Title: TG 16:0_14:1_16:1

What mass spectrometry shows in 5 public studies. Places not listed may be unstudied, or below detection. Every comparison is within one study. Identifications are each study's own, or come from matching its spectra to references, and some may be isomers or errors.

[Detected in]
• bone (Homo sapiens): 1 study
• HCT116 spheroids (Homo sapiens): 1 study
• HT-29 spheroids (Homo sapiens): 1 study
• adipocyte spheroids (Homo sapiens): 1 study
• ear skin (Mus musculus): 1 study
• eye (Mus musculus): 1 study

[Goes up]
• primary human subcutaneous white preadipocytes expanded in culture and differentiated into adipocytes | 3 days after induction of differentiation vs preadipocytes | 23× (n=3)